## Protein changes in human grade 2 versus grade 1 meningioma tissue

Whole tumour tissue from WHO grade 2 meningiomas was compared with grade 1 meningiomas by label-free mass spectrometry. Grade 2 tumours are more mitotically active and recur more often after surgery than the usually benign grade 1 tumours. Each sample comes from a different patient, so variation between individuals adds to the grade difference.

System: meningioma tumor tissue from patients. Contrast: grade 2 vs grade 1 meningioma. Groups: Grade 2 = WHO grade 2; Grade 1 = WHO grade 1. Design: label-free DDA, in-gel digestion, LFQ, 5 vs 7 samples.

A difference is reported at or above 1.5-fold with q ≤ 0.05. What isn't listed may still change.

Of 487 proteins compared, 3 were higher and 1 lower in “Grade 2” than in “Grade 1”.

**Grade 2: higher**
{"gene_name": "HSPE1", "description": "10 kDa heat shock protein, mitochondrial", "fold_change": "3.4×"}
{"gene_name": "HSPA9", "description": "Stress-70 protein, mitochondrial", "fold_change": "2.4×"}
{"gene_name": "MDH2", "description": "Malate dehydrogenase, mitochondrial", "fold_change": "2.1×"}

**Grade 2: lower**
{"symbol": "ANXA6", "name": "Annexin A6", "fold_change": "2.7×"}

The proteins higher in grade 2 tumours are all mitochondrial: the chaperonin HSPE1, the mitochondrial HSP70 mortalin (HSPA9) and the TCA-cycle enzyme MDH2, while annexin A6 is lower. Mitochondrial proteins as a whole tend to be somewhat higher in the grade 2 samples, so these hits may partly reflect greater mitochondrial content or a shift in cell composition within the tumours rather than selective regulation of these proteins.